## Proteins in the soluble extracellular matrix fraction of human fetal prefrontal cortex cerebroids (1 to 200 of 2804)

Cerebroids are three-dimensional ex vivo cultures cut from the dorsolateral prefrontal cortex of human fetuses at 11 to 14 weeks of gestation. These vehicle-treated cerebroids were the controls in an experiment modelling maternal immune activation with the cytokine IL-17A, and were harvested after eight days. After a detergent step removed most cellular proteins, a second extraction released the soluble extracellular matrix fraction shown here. The fraction is defined by the extraction procedure, not by where the proteins sit in the tissue.

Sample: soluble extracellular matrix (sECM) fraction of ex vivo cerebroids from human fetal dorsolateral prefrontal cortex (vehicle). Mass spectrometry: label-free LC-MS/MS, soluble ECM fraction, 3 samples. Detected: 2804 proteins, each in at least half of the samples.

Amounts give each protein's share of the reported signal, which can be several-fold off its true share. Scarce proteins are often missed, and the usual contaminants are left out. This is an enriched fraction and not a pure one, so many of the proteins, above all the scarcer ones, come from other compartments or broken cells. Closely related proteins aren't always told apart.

| rank | gene | name | share (%) | annotated in |
| --- | --- | --- | --- | --- |
| 1 | TUBB2B | Tubulin beta-2B chain | 15 | cytoplasm and cytoskeleton |
| 2 | TUBA1B | Tubulin alpha-1B chain | 11 | cytoplasm and cytoskeleton |
| 3 | ACTB | Actin, cytoplasmic 1 | 7 | cytoplasm and cytoskeleton |
| 4 | VIM | Vimentin | 4.4 | cytoplasm and cytoskeleton |
| 5 | H4C1 | Histone H4 | 4.2 | nucleus and chromosome |
| 6 | H2AC18 | Histone H2A type 2-A | 2.5 | nucleus and chromosome |
| 7 | TUBB | Tubulin beta chain | 2 | cytoplasm and cytoskeleton |
| 8 | H3C1 | Histone H3.1 | 1.7 | nucleus and chromosome |
| 9 | TUBB4B | Tubulin beta-4B chain | 1.7 | cytoplasm and cytoskeleton |
| 10 | TUBB3 | Tubulin beta-3 chain | 1.4 | cytoplasm and cytoskeleton |
| 11 | H2BC14 | Histone H2B type 1-M | 1.3 | nucleus and chromosome |
| 12 | EEF1A1 | Elongation factor 1-alpha 1 | 0.98 | cytoplasm and nucleus |
| 13 | LMNB1 | Lamin-B1 | 0.97 | nucleus |
| 14 | HSP90AA1 | Heat shock protein HSP 90-alpha | 0.69 | nucleus and cytoplasm |
| 15 | ATP5F1A | ATP synthase F(1) complex subunit alpha, mitochondrial | 0.64 | mitochondrion and cell membrane |
| 16 | HSPA8 | Heat shock cognate 71 kDa protein | 0.6 | cytoplasm and melanosome |
| 17 | ATP5F1B | ATP synthase F(1) complex subunit beta, mitochondrial | 0.58 | mitochondrion |
| 18 | CKB | Creatine kinase B-type | 0.56 | cytoplasm and cytosol |
| 19 | GAPDH | Glyceraldehyde-3-phosphate dehydrogenase | 0.55 | cytoplasm and cytosol |
| 20 | INA | Alpha-internexin | 0.53 |  |
| 21 | MATR3 | Matrin-3 | 0.5 | nucleus |
| 22 | HNRNPM | Heterogeneous nuclear ribonucleoprotein M | 0.5 | nucleus and nucleolus |
| 23 | DPYSL2 | Dihydropyrimidinase-related protein 2 | 0.49 |  |
| 24 | MAP1B | Microtubule-associated protein 1B | 0.47 | cytoplasm and cytoskeleton |
| 25 | DYNC1H1 | Cytoplasmic dynein 1 heavy chain 1 | 0.47 | cytoplasm and cytoskeleton |
| 26 | HBG1 | Hemoglobin subunit gamma-1 | 0.47 |  |
| 27 | HNRNPA1 | Heterogeneous nuclear ribonucleoprotein A1 | 0.43 | nucleus and cytoplasm |
| 28 | HNRNPK | Heterogeneous nuclear ribonucleoprotein K | 0.43 | cytoplasm and nucleus |
| 29 | HSPA1B | Heat shock 70 kDa protein 1B | 0.42 |  |
| 30 | SFPQ | Splicing factor, proline- and glutamine-rich | 0.38 | nucleus and cytoplasm |
| 31 | CFL1 | Cofilin-1 | 0.37 |  |
| 32 | HBA1 | Hemoglobin subunit alpha | 0.36 |  |
| 33 | MAP2 | Microtubule-associated protein 2 | 0.34 | cytoplasm and cytoskeleton |
| 34 | HSP90AB1 | Heat shock protein HSP 90-beta | 0.31 | cytoplasm and melanosome |
| 35 | HSPD1 | 60 kDa heat shock protein, mitochondrial | 0.29 | mitochondrion |
| 36 | TUBA1A | Tubulin alpha-1A chain | 0.27 | cytoplasm and cytoskeleton |
| 37 | CRMP1 | Dihydropyrimidinase-related protein 1 | 0.26 | cytoplasm and cytoskeleton |
| 38 | DDAH2 | Putative hydrolase DDAH2 | 0.25 | cytoplasm and mitochondrion |
| 39 | RPL4 | Large ribosomal subunit protein uL4 | 0.24 | cytoplasm |
| 40 | LMNB2 | Lamin-B2 | 0.23 | nucleus |
| 41 | HNRNPA2B1 | Heterogeneous nuclear ribonucleoproteins A2/B1 | 0.23 | nucleus and nucleoplasm |
| 42 | CLTC | Clathrin heavy chain | 0.22 |  |
| 43 | DBN1 | Drebrin | 0.21 | cytoplasm and cell projection |
| 44 | HNRNPU | Heterogeneous nuclear ribonucleoprotein U | 0.21 | nucleus and chromosome |
| 45 | YWHAZ | 14-3-3 protein zeta/delta | 0.21 | cytoplasm and melanosome |
| 46 | NONO | Non-POU domain-containing octamer-binding protein | 0.2 | nucleus and nucleolus |
| 47 | NES | Nestin | 0.2 |  |
| 48 | HSPB1 | Heat shock protein beta-1 | 0.2 | cytoplasm and nucleus |
| 49 | EIF4A1 | Eukaryotic initiation factor 4A-I | 0.19 | cytoplasm and perinuclear region |
| 50 | HNRNPC | Heterogeneous nuclear ribonucleoproteins C1/C2 | 0.19 |  |
| 51 | TUBB4A | Tubulin beta-4A chain | 0.19 | cytoplasm and cytoskeleton |
| 52 | HNRNPR | Heterogeneous nuclear ribonucleoprotein R | 0.19 | nucleus and microsome |
| 53 | RPS4X | Small ribosomal subunit protein eS4, X isoform | 0.19 | cytoplasm and nucleus |
| 54 | GNB1 | Guanine nucleotide-binding protein G(I)/G(S)/G(T) subunit beta-1 | 0.18 |  |
| 55 | VDAC1 | Non-selective voltage-gated ion channel VDAC1 | 0.17 | mitochondrion and cell membrane |
| 56 | RPL13 | Large ribosomal subunit protein eL13 | 0.16 | cytoplasm |
| 57 | RPS9 | Small ribosomal subunit protein uS4 | 0.16 | cytoplasm and nucleus |
| 58 | PHB2 | Prohibitin-2 | 0.16 | mitochondrion and cytoplasm |
| 59 | HNRNPH1 | Heterogeneous nuclear ribonucleoprotein H | 0.16 |  |
| 60 | GFAP | Glial fibrillary acidic protein | 0.16 |  |
| 61 | DPYSL3 | Dihydropyrimidinase-related protein 3 | 0.16 | cytoplasm and cell projection |
| 62 | TRIM28 | Transcription intermediary factor 1-beta | 0.16 | nucleus |
| 63 | ALB | Albumin | 0.16 | secreted |
| 64 | RPS3 | Small ribosomal subunit protein uS3 | 0.15 | cytoplasm and nucleus |
| 65 | YWHAE | 14-3-3 protein epsilon | 0.15 | nucleus and cytoplasm |
| 66 | PPIA | Peptidyl-prolyl cis-trans isomerase A | 0.15 | cytoplasm and secreted |
| 67 | PARPBP | PCNA-interacting partner | 0.14 |  |
| 68 | RPS2 | Small ribosomal subunit protein uS5 | 0.14 | cytoplasm and nucleus |
| 69 | RPL6 | Large ribosomal subunit protein eL6 | 0.14 | cytoplasm and cytosol |
| 70 | RPL18 | 60S ribosomal protein L18 | 0.14 |  |
| 71 | FSCN1 | Fascin | 0.14 | cytoplasm and cytosol |
| 72 | HP1BP3 | Heterochromatin protein 1-binding protein 3 | 0.14 | nucleus and chromosome |
| 73 | ARHGAP35 | Rho GTPase-activating protein 35 | 0.14 | cytoplasm and cytoskeleton |
| 74 | VDAC2 | Non-selective voltage-gated ion channel VDAC2 | 0.14 | mitochondrion and membrane |
| 75 | RPS13 | Small ribosomal subunit protein uS15 | 0.13 | cytoplasm and nucleus |
| 76 | HNRNPA3 | Heterogeneous nuclear ribonucleoprotein A3 | 0.13 | nucleus |
| 77 | DDX17 | Probable ATP-dependent RNA helicase DDX17 | 0.13 |  |
| 78 | SPTAN1 | Spectrin alpha chain, non-erythrocytic 1 | 0.13 |  |
| 79 | SLC25A5 | ADP/ATP translocase 2 | 0.13 | mitochondrion and membrane |
| 80 | RPS7 | Small ribosomal subunit protein eS7 | 0.12 | cytoplasm and cytoskeleton |
| 81 | CCT5 | T-complex protein 1 subunit epsilon | 0.12 | cytoplasm and cytoskeleton |
| 82 | HNRNPH3 | Heterogeneous nuclear ribonucleoprotein H3 | 0.12 | nucleus |
| 83 | ATP5PO | ATP synthase peripheral stalk subunit OSCP, mitochondrial | 0.12 | mitochondrion |
| 84 | DCX | Neuronal migration protein doublecortin | 0.12 |  |
| 85 | PKM | Pyruvate kinase PKM | 0.12 | cytoplasm and nucleus |
| 86 | NUMA1 | Nuclear mitotic apparatus protein 1 | 0.12 |  |
| 87 | DPYSL5 | Dihydropyrimidinase-related protein 5 | 0.12 | cytoplasm |
| 88 | CCT3 | T-complex protein 1 subunit gamma | 0.11 | cytoplasm |
| 89 | RAN | GTP-binding nuclear protein Ran | 0.11 |  |
| 90 | PHB1 | Prohibitin 1 | 0.11 | mitochondrion and nucleus |
| 91 | ARF1 | ADP-ribosylation factor 1 | 0.11 | Golgi and synapse |
| 92 | PRDX1 | Peroxiredoxin-1 | 0.11 | cytoplasm and melanosome |
| 93 | KHDRBS1 | KH domain-containing, RNA-binding, signal transduction-associated protein 1 | 0.11 | nucleus and cytoplasm |
| 94 | CCT6A | T-complex protein 1 subunit zeta | 0.1 | cytoplasm |
| 95 | UCHL1 | Ubiquitin carboxyl-terminal hydrolase isozyme L1 | 0.1 | cytoplasm and endoplasmic reticulum |
| 96 | UQCRC2 | Cytochrome b-c1 complex subunit 2, mitochondrial | 0.1 | mitochondrion |
| 97 | KIF5C | Kinesin heavy chain isoform 5C | 0.099 | cytoplasm and cytoskeleton |
| 98 | RPL7A | Large ribosomal subunit protein eL8 | 0.099 | cytoplasm |
| 99 | CCT2 | T-complex protein 1 subunit beta | 0.098 | cytoplasm |
| 100 | MYEF2 | Myelin expression factor 2 | 0.097 |  |
| 101 | HSPA5 | Endoplasmic reticulum chaperone BiP | 0.097 | endoplasmic reticulum and melanosome |
| 102 | NCAM1 | Neural cell adhesion molecule 1 | 0.094 |  |
| 103 | NEFM | Neurofilament medium polypeptide | 0.093 | cytoplasm and cytoskeleton |
| 104 | RPS18 | Small ribosomal subunit protein uS13 | 0.093 | cytoplasm |
| 105 | ELAVL3 | ELAV-like protein 3 | 0.092 |  |
| 106 | DDX39B | Spliceosome RNA helicase DDX39B | 0.092 | nucleus and cytoplasm |
| 107 | GPD2 | Glycerol-3-phosphate dehydrogenase, mitochondrial | 0.091 | mitochondrion |
| 108 | RPL7 | Large ribosomal subunit protein uL30 | 0.091 | cytoplasm |
| 109 | H2BC11 | Histone H2B type 1-J | 0.089 | nucleus and chromosome |
| 110 | HSP90B1 | Endoplasmin | 0.089 | endoplasmic reticulum and sarcoplasmic reticulum lumen |
| 111 | RPS8 | Small ribosomal subunit protein eS8 | 0.089 | cytoplasm and membrane |
| 112 | UBA1 | Ubiquitin-like modifier-activating enzyme 1 | 0.089 | cytoplasm and mitochondrion |
| 113 | MYH10 | Myosin-10 | 0.089 | cell projection and lamellipodium |
| 114 | KHSRP | Far upstream element-binding protein 2 | 0.089 | nucleus and cytoplasm |
| 115 | CLU | Clusterin | 0.088 | secreted and cytoplasm |
| 116 | ATP5F1C | ATP synthase F(1) complex subunit gamma, mitochondrial | 0.086 | mitochondrion |
| 117 | EZR | Ezrin | 0.085 | apical cell membrane and cell projection |
| 118 | RPS27A | Ubiquitin-ribosomal protein eS31 fusion protein | 0.085 | cytoplasm and nucleus |
| 119 | XRCC6 | X-ray repair cross-complementing protein 6 | 0.084 | nucleus and chromosome |
| 120 | RPS11 | Small ribosomal subunit protein uS17 | 0.084 | cytoplasm and nucleus |
| 121 | EEF2 | Elongation factor 2 | 0.083 | cytoplasm and nucleus |
| 122 | DCTN2 | Dynactin subunit 2 | 0.082 | cytoplasm and cytoskeleton |
| 123 | PHGDH | D-3-phosphoglycerate dehydrogenase | 0.082 |  |
| 124 | ATAT1 | Alpha-tubulin N-acetyltransferase 1 | 0.081 | cytoplasm and membrane |
| 125 | RPL24 | Large ribosomal subunit protein eL24 | 0.081 | cytoplasm |
| 126 | DCLK1 | Serine/threonine-protein kinase DCLK1 | 0.081 |  |
| 127 | HBG2 | Hemoglobin subunit gamma-2 | 0.079 |  |
| 128 | UBE2N | Ubiquitin-conjugating enzyme E2 N | 0.079 | nucleus and cytoplasm |
| 129 | IMMT | MICOS complex subunit MIC60 | 0.079 | mitochondrion |
| 130 | PTBP2 | Polypyrimidine tract-binding protein 2 | 0.078 | nucleus |
| 131 | RBMX | RNA-binding motif protein, X chromosome | 0.078 | nucleus |
| 132 | MDH2 | Malate dehydrogenase, mitochondrial | 0.077 | mitochondrion |
| 133 | E7EVH7 | Kinesin light chain | 0.075 |  |
| 134 | RPL3 | Large ribosomal subunit protein uL3 | 0.075 | nucleus and nucleolus |
| 135 | RPS16 | Small ribosomal subunit protein uS9 | 0.074 | cytoplasm and nucleus |
| 136 | RPS6 | Small ribosomal subunit protein eS6 | 0.074 | cytoplasm and nucleus |
| 137 | SPTBN1 | Spectrin beta chain, non-erythrocytic 1 | 0.073 | cytoplasm and cytoskeleton |
| 138 | RPL8 | Large ribosomal subunit protein uL2 | 0.073 | cytoplasm |
| 139 | SF3B2 | Splicing factor 3B subunit 2 | 0.073 | nucleus |
| 140 | TCP1 | T-complex protein 1 subunit alpha | 0.073 | cytoplasm and cytosol |
| 141 | IDH2 | Isocitrate dehydrogenase [NADP], mitochondrial | 0.071 | mitochondrion |
| 142 | HNRNPL | Heterogeneous nuclear ribonucleoprotein L | 0.071 | nucleus and nucleoplasm |
| 143 | TPR | Nucleoprotein TPR | 0.07 | nucleus and nuclear pore complex |
| 144 | RAB10 | Ras-related protein Rab-10 | 0.07 | cytoplasmic vesicle membrane and Golgi |
| 145 | RPL15 | Large ribosomal subunit protein eL15 | 0.07 | cytoplasm |
| 146 | H2AZ1 | Histone H2A.Z | 0.07 | nucleus and chromosome |
| 147 | SHTN1 | Shootin-1 | 0.07 | perikaryon and cell projection |
| 148 | FABP7 | Fatty acid-binding protein, brain | 0.07 | cytoplasm |
| 149 | MACROH2A2 | Core histone macro-H2A.2 | 0.069 | nucleus and chromosome |
| 150 | SEPT11 | Septin-11 | 0.068 |  |
| 151 | PCBP1 | Poly(rC)-binding protein 1 | 0.067 | nucleus and cytoplasm |
| 152 | RPN1 | Dolichyl-diphosphooligosaccharide--protein glycosyltransferase subunit 1 | 0.067 | endoplasmic reticulum and melanosome |
| 153 | PAFAH1B3 | Platelet-activating factor acetylhydrolase IB subunit alpha1 | 0.066 | cytoplasm |
| 154 | CANX | Calnexin | 0.065 | endoplasmic reticulum and mitochondrion |
| 155 | NNT | NAD(P) transhydrogenase, mitochondrial | 0.065 | mitochondrion |
| 156 | HSPA9 | Stress-70 protein, mitochondrial | 0.064 | mitochondrion and nucleus |
| 157 | VDAC3 | Non-selective voltage-gated ion channel VDAC3 | 0.064 | mitochondrion and membrane |
| 158 | NPM1 | Nucleophosmin | 0.064 | nucleus and nucleolus |
| 159 | CADPS | Calcium-dependent secretion activator 1 | 0.064 | synapse and cytoplasmic vesicle |
| 160 | RUVBL2 | RuvB-like 2 | 0.063 | nucleus and nucleoplasm |
| 161 | UQCRC1 | Cytochrome b-c1 complex subunit 1, mitochondrial | 0.063 | mitochondrion |
| 162 | CEP170 | Centrosomal protein of 170 kDa | 0.062 | cytoplasm and cytoskeleton |
| 163 | RPL21 | Large ribosomal subunit protein eL21 | 0.062 | cytoplasm and cytosol |
| 164 | RTN4 | Reticulon-4 | 0.061 | endoplasmic reticulum and cell membrane |
| 165 | FASN | Fatty acid synthase | 0.061 | cytoplasm and melanosome |
| 166 | RUVBL1 | RuvB-like 1 | 0.061 | nucleus and nucleoplasm |
| 167 | CCT8 | T-complex protein 1 subunit theta | 0.06 | cytoplasm and cytoskeleton |
| 168 | GNAI2 | Guanine nucleotide-binding protein G(i) subunit alpha-2 | 0.059 | cytoplasm and cytoskeleton |
| 169 | ACOT7 | Cytosolic acyl coenzyme A thioester hydrolase | 0.059 | cytoplasm and cytosol |
| 170 | ILF3 | Interleukin enhancer-binding factor 3 | 0.058 | nucleus and nucleolus |
| 171 | PARP1 | Poly [ADP-ribose] polymerase 1 | 0.058 | chromosome and nucleus |
| 172 | CCT7 | T-complex protein 1 subunit eta | 0.058 | cytoplasm |
| 173 | AP2B1 | AP-2 complex subunit beta | 0.057 | cell membrane and membrane |
| 174 | BASP1 | Brain acid soluble protein 1 | 0.057 | cell membrane and cell projection |
| 175 | NEFL | Neurofilament light polypeptide | 0.057 | cell projection and axon |
| 176 | DCTN1 | Dynactin subunit 1 | 0.057 | cytoplasm and cytoskeleton |
| 177 | DYNC1LI1 | Cytoplasmic dynein 1 light intermediate chain 1 | 0.057 | cytoplasm and chromosome |
| 178 | RALY | RNA-binding protein Raly | 0.056 | nucleus |
| 179 | TUFM | Elongation factor Tu, mitochondrial | 0.056 | mitochondrion |
| 180 | CCT4 | T-complex protein 1 subunit delta | 0.056 | cytoplasm and melanosome |
| 181 | RPL13A | 60S ribosomal protein L13a | 0.055 |  |
| 182 | NCL | Nucleolin | 0.055 | nucleus and nucleolus |
| 183 | SYNE2 | Nesprin-2 | 0.055 | nucleus and sarcoplasmic reticulum membrane |
| 184 | TMPO | Lamina-associated polypeptide 2, isoforms beta/gamma | 0.054 | nucleus and cytoplasm |
| 185 | RPLP0 | Large ribosomal subunit protein uL10 | 0.054 | nucleus and cytoplasm |
| 186 | PFN1 | Profilin-1 | 0.054 | cytoplasm and cytoskeleton |
| 187 | COX4I1 | Cytochrome c oxidase subunit 4 isoform 1, mitochondrial | 0.053 | mitochondrion |
| 188 | SF3A1 | Splicing factor 3A subunit 1 | 0.053 | nucleus |
| 189 | MACROH2A1 | Core histone macro-H2A.1 | 0.053 | nucleus and chromosome |
| 190 | RPL9 | Large ribosomal subunit protein uL6 | 0.053 | cytoplasm |
| 191 | MTHFD1 | C-1-tetrahydrofolate synthase, cytoplasmic | 0.053 | cytoplasm |
| 192 | PRKDC | DNA-dependent protein kinase catalytic subunit | 0.053 | nucleus and nucleolus |
| 193 | XRCC5 | X-ray repair cross-complementing protein 5 | 0.053 | nucleus and nucleolus |
| 194 | PAFAH1B1 | Platelet-activating factor acetylhydrolase IB subunit beta | 0.053 | cytoplasm and cytoskeleton |
| 195 | RPL27A | Large ribosomal subunit protein uL15 | 0.053 | cytoplasm |
| 196 | UQCRFS1 | Cytochrome b-c1 complex subunit Rieske, mitochondrial | 0.052 | mitochondrion |
| 197 | APMAP | Adipocyte plasma membrane-associated protein | 0.052 | membrane |
| 198 | DDX5 | Probable ATP-dependent RNA helicase DDX5 | 0.052 |  |
| 199 | HNRNPUL2 | Heterogeneous nuclear ribonucleoprotein U-like protein 2 | 0.052 | nucleus |
| 200 | RUFY3 | Protein RUFY3 | 0.052 | cytoplasm and endomembrane system |

Tubulins, actin, vimentin, histones and nuclear lamins dominate this fraction, and no classic matrix proteins appear among its most abundant members, so it is largely cytoskeletal and nuclear material carried over from the cells. The intermediate filaments nestin and vimentin reflect the many neural progenitors, and alpha-internexin and MAP2 reflect young neurons. Fetal gamma-globin and alpha-globin come from blood left in the tissue.